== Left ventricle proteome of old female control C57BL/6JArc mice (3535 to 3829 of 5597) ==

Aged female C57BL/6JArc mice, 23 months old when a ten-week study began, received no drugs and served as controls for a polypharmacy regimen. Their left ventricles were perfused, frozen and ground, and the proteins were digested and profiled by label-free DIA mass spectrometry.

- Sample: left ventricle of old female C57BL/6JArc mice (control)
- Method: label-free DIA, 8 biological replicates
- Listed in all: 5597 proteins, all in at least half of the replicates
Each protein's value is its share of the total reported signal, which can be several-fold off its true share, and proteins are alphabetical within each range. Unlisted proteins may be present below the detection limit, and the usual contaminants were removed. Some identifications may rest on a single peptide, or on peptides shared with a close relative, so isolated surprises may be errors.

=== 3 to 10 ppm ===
- Abcc4 (ATP-binding cassette sub-family C member 4)
- Abi1 (Abl interactor 1)
- Acat2 (Acetyl-CoA acetyltransferase, cytosolic)
- Acbd5 (Acyl-CoA-binding domain-containing protein 5)
- Ago3 (Protein argonaute-3)
- Agpat5 (1-acyl-sn-glycerol-3-phosphate acyltransferase epsilon)
- Akr1c13 (Aldo-keto reductase family 1 member C13)
- Alg3 (Dol-P-Man:Man(5)GlcNAc(2)-PP-Dol alpha-1,3-mannosyltransferase)
- Alpk3 (Alpha-protein kinase 3)
- Amdhd2 (N-acetylglucosamine-6-phosphate deacetylase)
- Ankfy1 (Rabankyrin-5)
- Ano10 (Anoctamin-10)
- Antkmt (Adenine nucleotide translocase lysine N-methyltransferase)
- Aox1 (Aldehyde oxidase 1)
- Araf (Serine/threonine-protein kinase A-Raf)
- Arfip1 (Arfaptin-1)
- Arhgap17 (Rho GTPase-activating protein 17)
- Arhgap35 (Rho GTPase-activating protein 35)
- Arhgef10l (Rho guanine nucleotide exchange factor 10-like protein)
- Ate1 (Arginyl-tRNA--protein transferase 1)
- Atg3 (Ubiquitin-like-conjugating enzyme ATG3)
- Atl3 (Atlastin-3)
- Atp11a (Phospholipid-transporting ATPase IH)
- Atp1b2 (Sodium/potassium-transporting ATPase subunit beta-2)
- Atp6v0c (V-type proton ATPase 16 kDa proteolipid subunit c)
- Atp6v1h (V-type proton ATPase subunit H)
- Bad (Bcl2-associated agonist of cell death)
- Bag1 (BAG family molecular chaperone regulator 1)
- Bag5 (BAG family molecular chaperone regulator 5)
- Bak1 (Bcl-2 homologous antagonist/killer)
- Bhmt (Betaine--homocysteine S-methyltransferase 1)
- Bloc1s4 (Biogenesis of lysosome-related organelles complex 1 subunit 4)
- Borcs5 (BLOC-1-related complex subunit 5)
- C4bpa (C4b-binding protein)
- Ca8 (Carbonic anhydrase-related protein)
- Cacfd1 (Calcium channel flower homolog)
- Cask (Peripheral plasma membrane protein CASK)
- Cbfb (Core-binding factor subunit beta)
- Ccny (Cyclin-Y)
- Cd68 (Macrosialin)
- Cdc16 (Cell division cycle protein 16 homolog)
- Cdc37l1 (Hsp90 co-chaperone Cdc37-like 1)
- Cdc5l (Cell division cycle 5-like protein)
- Cdhr2 (Cadherin-related family member 2)
- Cdip1 (Cell death-inducing p53-target protein 1)
- Cdk4 (Cyclin-dependent kinase 4)
- Cdnf (Cerebral dopamine neurotrophic factor)
- Cep70 (Centrosomal protein of 70 kDa)
- Cfp (Properdin)
- Chmp6 (Charged multivesicular body protein 6)
- Clec10a (C-type lectin domain family 10 member A)
- Cma1 (Chymase)
- Cmc1 (COX assembly mitochondrial protein homolog)
- Cnih4 (Protein cornichon homolog 4)
- Cnot1 (CCR4-NOT transcription complex subunit 1)
- Cog4 (Conserved oligomeric Golgi complex subunit 4)
- Col5a2 (Collagen alpha-2(V) chain)
- Colgalt1 (Procollagen galactosyltransferase 1)
- Commd1 (COMM domain-containing protein 1)
- Commd9 (COMM domain-containing protein 9)
- Corin (Atrial natriuretic peptide-converting enzyme)
- Cox11 (Cytochrome c oxidase assembly protein COX11, mitochondrial)
- Creld1 (Protein disulfide isomerase Creld1)
- Cstf2 (Cleavage stimulation factor subunit 2)
- Ctdnep1 (CTD nuclear envelope phosphatase 1)
- Ctsl (Procathepsin L)
- Cuedc2 (CUE domain-containing protein 2)
- Cyp20a1 (Cytochrome P450 20A1)
- Cyp27a1 (Sterol 26-hydroxylase, mitochondrial)
- Dab2 (Disabled homolog 2)
- Ddrgk1 (DDRGK domain-containing protein 1)
- Ddx39a (ATP-dependent RNA helicase DDX39A)
- Dhx29 (ATP-dependent RNA helicase DHX29)
- Diaph2 (Protein diaphanous homolog 2)
- Dnajb5 (DnaJ homolog subfamily B member 5)
- Dnajc1 (DnaJ homolog subfamily C member 1)
- Dnajc4 (DnaJ homolog subfamily C member 4)
- Dnm3 (Dynamin-3)
- Dock6 (Dedicator of cytokinesis protein 6)
- Dock9 (Dedicator of cytokinesis protein 9)
- Dohh (Deoxyhypusine hydroxylase)
- Dph3 (Diphthamide biosynthesis protein 3)
- Dph5 (Diphthine methyl ester synthase)
- Dpp8 (Dipeptidyl peptidase 8)
- Efnb3 (Ephrin-B3)
- Ei24 (Etoposide-induced protein 2.4)
- Eif2b2 (Translation initiation factor eIF2B subunit beta)
- Elmod2 (ELMO domain-containing protein 2)
- Elp5 (Elongator complex protein 5)
- Ensa (Alpha-endosulfine)
- Ergic1 (Endoplasmic reticulum-Golgi intermediate compartment protein 1)
- Erlin1 (Erlin-1)
- Ermp1 (Endoplasmic reticulum metallopeptidase 1)
- Ero1a (ERO1-like protein alpha)
- Espn (Espin)
- Fam241b (Protein FAM241B)
- Fbln1 (Fibulin-1)
- Fbp1 (Fructose-1,6-bisphosphatase 1)
- Fbxl22 (F-box and leucine-rich protein 22)
- Fcer1g (High affinity immunoglobulin epsilon receptor subunit gamma)
- Fhit (Bis(5'-adenosyl)-triphosphatase)
- Fyttd1 (UAP56-interacting factor)
- Gab1 (GRB2-associated-binding protein 1)
- Gatad2b (Transcriptional repressor p66-beta)
- Gbp4 (Guanylate-binding protein 4)
- Gbp7 (Guanylate-binding protein 7)
- Gga2 (ADP-ribosylation factor-binding protein GGA2)
- Ggt5 (Glutathione hydrolase 5 proenzyme)
- Gna12 (Guanine nucleotide-binding protein subunit alpha-12)
- Gnb4 (Guanine nucleotide-binding protein subunit beta-4)
- Gnpda2 (Glucosamine-6-phosphate deaminase 2)
- Golga5 (Golgin subfamily A member 5)
- Gosr1 (Golgi SNAP receptor complex member 1)
- Gripap1 (GRIP1-associated protein 1)
- Gsdmd (Gasdermin-D)
- Gtpbp1 (GTP-binding protein 1)
- Gtpbp8 (GTP-binding protein 8)
- H2-Ab1 (H-2 class II histocompatibility antigen, A beta chain)
- H2bc26/H2bu2 (Histone H2B type 3-B)
- Hdac6 (Protein deacetylase HDAC6)
- Hdgfl2 (Hepatoma-derived growth factor-related protein 2)
- Hmgcs1 (Hydroxymethylglutaryl-CoA synthase, cytoplasmic)
- Hmgn5 (High mobility group nucleosome-binding domain-containing protein 5)
- Hnrnpll (Heterogeneous nuclear ribonucleoprotein L-like)
- Hpd (4-hydroxyphenylpyruvate dioxygenase)
- Ikbkg (NF-kappa-B essential modulator)
- Il16 (Pro-interleukin-16)
- Immp2l (Mitochondrial inner membrane protease subunit 2)
- Impact (Protein IMPACT)
- Ipo11 (Importin-11)
- Itgb1bp2 (Integrin beta-1-binding protein 2)
- Jak1 (Tyrosine-protein kinase JAK1)
- Jam2 (Junctional adhesion molecule B)
- Josd2 (Josephin-2)
- Kcnq1 (Potassium voltage-gated channel subfamily KQT member 1)
- Kdm1a (Lysine-specific histone demethylase 1A)
- Khk (Ketohexokinase)
- Kif1b (Kinesin-like protein KIF1B)
- Klc4 (Kinesin light chain 4)
- Klhl22 (Kelch-like protein 22)
- Kti12 (Protein KTI12 homolog)
- Lemd3 (Inner nuclear membrane protein Man1)
- Lgals3 (Galectin-3)
- Lgalsl (Galectin-related protein)
- Lima1 (LIM domain and actin-binding protein 1)
- Lipa (Lysosomal acid lipase/cholesteryl ester hydrolase)
- Lrrc1 (Leucine-rich repeat-containing protein 1)
- Lrrc8a (Volume-regulated anion channel subunit LRRC8A)
- Lsm2 (U6 snRNA-associated Sm-like protein LSm2)
- Lyrm1 (LYR motif-containing protein 1)
- Lyrm9 (LYR motif-containing protein 9)
- Man1a1 (Mannosyl-oligosaccharide 1,2-alpha-mannosidase IA)
- Masp2 (Mannan-binding lectin serine protease 2)
- Me2 (NAD-dependent malic enzyme, mitochondrial)
- Mettl9 (Protein-L-histidine N-pros-methyltransferase)
- Mfap4 (Microfibril-associated glycoprotein 4)
- Mfap5 (Microfibrillar-associated protein 5)
- Mical3 ([F-actin]-monooxygenase MICAL3)
- Mon2 (Protein MON2 homolog)
- Mov10 (Putative helicase MOV-10)
- Mpdz (Multiple PDZ domain protein)
- Mustn1 (Musculoskeletal embryonic nuclear protein 1)
- Mydgf (Myeloid-derived growth factor)
- Nde1 (Nuclear distribution protein nudE homolog 1)
- Nectin2 (Nectin-2)
- Nek3 (Serine/threonine-protein kinase Nek3)
- Niban1 (Protein Niban 1)
- Nipsnap3b (Protein NipSnap homolog 3B)
- Noa1 (Nitric oxide-associated protein 1)
- Nppa (Natriuretic peptides A)
- Ntaq1 (Protein N-terminal glutamine amidohydrolase)
- Nubp2 (Cytosolic Fe-S cluster assembly factor NUBP2)
- Nudt12 (NAD-capped RNA hydrolase NUDT12)
- Nudt17 (m7GpppN-mRNA hydrolase NUDT17)
- Nudt21 (Cleavage and polyadenylation specificity factor subunit 5)
- Osbpl8 (Oxysterol-binding protein-related protein 8)
- Pde3a (cGMP-inhibited 3',5'-cyclic phosphodiesterase 3A)
- Pde4a (3',5'-cyclic-AMP phosphodiesterase 4A)
- Pdia5 (Protein disulfide-isomerase A5)
- Pds5b (Sister chromatid cohesion protein PDS5 homolog B)
- Pelo (Protein pelota homolog)
- Pf4 (Platelet factor 4)
- Pglyrp2 (N-acetylmuramoyl-L-alanine amidase)
- Phykpl (5-phosphohydroxy-L-lysine phospho-lyase)
- Pi16 (Peptidase inhibitor 16)
- Pigk (GPI-anchor transamidase)
- Pin4 (Peptidyl-prolyl cis-trans isomerase NIMA-interacting 4)
- Pip4k2b (Phosphatidylinositol 5-phosphate 4-kinase type-2 beta)
- Pkia (cAMP-dependent protein kinase inhibitor alpha)
- Pkn1 (Serine/threonine-protein kinase N1)
- Pkn2 (Serine/threonine-protein kinase N2)
- Plbd2 (Putative phospholipase B-like 2)
- Plcb3 (1-phosphatidylinositol 4,5-bisphosphate phosphodiesterase beta-3)
- Plod3 (Multifunctional procollagen lysine hydroxylase and glycosyltransferase LH3)
- Plscr3 (Phospholipid scramblase 3)
- Polg2 (DNA polymerase subunit gamma-2)
- Polr2e (DNA-directed RNA polymerases I, II, and III subunit RPABC1)
- Ppp2r5c (Serine/threonine-protein phosphatase 2A 56 kDa regulatory subunit gamma isoform)
- Pqbp1 (Polyglutamine-binding protein 1)
- Praf2 (PRA1 family protein 2)
- Prelid2 (PRELI domain-containing protein 2)
- Prpf40a (Pre-mRNA-processing factor 40 homolog A)
- Prpf6 (Pre-mRNA-processing factor 6)
- Ptbp2 (Polypyrimidine tract-binding protein 2)
- Ptpn23 (Tyrosine-protein phosphatase non-receptor type 23)
- Ptpra (Receptor-type tyrosine-protein phosphatase alpha)
- Pym1 (Partner of Y14 and mago)
- Q8BN57 (Protein C3orf33 homolog)
- Rab3gap1 (Rab3 GTPase-activating protein catalytic subunit)
- Rab4a (Ras-related protein Rab-4A)
- Rab8b (Ras-related protein Rab-8B)
- Rabl6 (Rab-like protein 6)
- Rac2 (Ras-related C3 botulinum toxin substrate 2)
- Rarres2 (Retinoic acid receptor responder protein 2)
- Rbmxl1 (RNA binding motif protein, X-linked-like-1)
- Rbp4 (Retinol-binding protein 4)
- Rbpms2 (RNA-binding protein with multiple splicing 2)
- Relch (RAB11-binding protein RELCH)
- Reps2 (RalBP1-associated Eps domain-containing protein 2)
- Retn (Resistin)
- Retreg3 (Reticulophagy regulator 3)
- Rilpl1 (RILP-like protein 1)
- Ripor1 (Rho family-interacting cell polarization regulator 1)
- Rnf214 (RING finger protein 214)
- Rpa1 (Replication protein A 70 kDa DNA-binding subunit)
- Rpap3 (RNA polymerase II-associated protein 3)
- Rrm2b (Ribonucleoside-diphosphate reductase subunit M2 B)
- Rwdd4 (RWD domain-containing protein 4)
- S100a9 (Protein S100-A9)
- Sbk2 (Serine/threonine-protein kinase SBK2)
- Scamp2 (Secretory carrier-associated membrane protein 2)
- Scly (Selenocysteine lyase)
- Scn5a (Sodium channel protein type 5 subunit alpha)
- Sdhaf3 (Succinate dehydrogenase assembly factor 3, mitochondrial)
- Sec23b (Protein transport protein Sec23B)
- Sec61a2 (Protein transport protein Sec61 subunit alpha isoform 2)
- Selenof (Selenoprotein F)
- Septin10 (Septin-10)
- Serpinf1 (Pigment epithelium-derived factor)
- Setd7 (Histone-lysine N-methyltransferase SETD7)
- Shc1 (SHC-transforming protein 1)
- Sigmar1 (Sigma non-opioid intracellular receptor 1)
- Skic8 (Superkiller complex protein 8)
- Slc20a2 (Sodium-dependent phosphate transporter 2)
- Slc25a1 (Tricarboxylate transport protein, mitochondrial)
- Slc39a7 (Zinc transporter SLC39A7)
- Smad2 (Mothers against decapentaplegic homolog 2)
- Smap1 (Stromal membrane-associated protein 1)
- Smu1 (WD40 repeat-containing protein SMU1)
- Smyd5 (Protein-lysine N-trimethyltransferase SMYD5)
- Snrnp40 (U5 small nuclear ribonucleoprotein 40 kDa protein)
- Snrpc (U1 small nuclear ribonucleoprotein C)
- Snx17 (Sorting nexin-17)
- Snx18 (Sorting nexin-18)
- Specc1 (Cytospin-B)
- Stam2 (Signal transducing adapter molecule 2)
- Stat5a (Signal transducer and activator of transcription 5A)
- Stat6 (Signal transducer and transcription activator 6)
- Stau1 (Double-stranded RNA-binding protein Staufen homolog 1)
- Stradb (STE20-related kinase adapter protein beta)
- Stx17 (Syntaxin-17)
- Stxbp1 (Syntaxin-binding protein 1)
- Syap1 (Synapse-associated protein 1)
- Tafazzin (Tafazzin)
- Tbc1d5 (TBC1 domain family member 5)
- Tbcd (Tubulin-specific chaperone D)
- Tbce (Tubulin-specific chaperone E)
- Tbl2 (Transducin beta-like protein 2)
- Tcerg1 (Transcription elongation regulator 1)
- Tdrp (Testis development-related protein)
- Tex264 (Testis-expressed protein 264 homolog)
- Tgtp2/Tgtp1 (T-cell-specific guanine nucleotide triphosphate-binding protein 2)
- Thap4 (Peroxynitrite isomerase THAP4)
- Thyn1 (Thymocyte nuclear protein 1)
- Tmcc3 (Transmembrane and coiled-coil domain protein 3)
- Tmed1 (Transmembrane emp24 domain-containing protein 1)
- Tmem161b (Transmembrane protein 161B)
- Tmem192 (Transmembrane protein 192)
- Tmem63b (Mechanosensitive cation channel TMEM63B)
- Tmtc3 (Protein O-mannosyl-transferase TMTC3)
- Trappc10 (Trafficking protein particle complex subunit 10)
- Trappc12 (Trafficking protein particle complex subunit 12)
- Trim3 (Tripartite motif-containing protein 3)
- Trim7 (E3 ubiquitin-protein ligase TRIM7)
- Triobp (TRIO and F-actin-binding protein)
- Trip6 (Thyroid receptor-interacting protein 6)
- Tubb1 (Tubulin beta-1 chain)
- Txndc15 (Thioredoxin domain-containing protein 15)
- Txndc9 (Thioredoxin domain-containing protein 9)
- Txnl4a (Thioredoxin-like protein 4A)
- Usp19 (Ubiquitin carboxyl-terminal hydrolase 19)
- Vmp1 (Vacuole membrane protein 1)
- Wasl (Actin nucleation-promoting factor WASL)
- Wdr13 (WD repeat-containing protein 13)
- Wdr77 (Methylosome protein WDR77)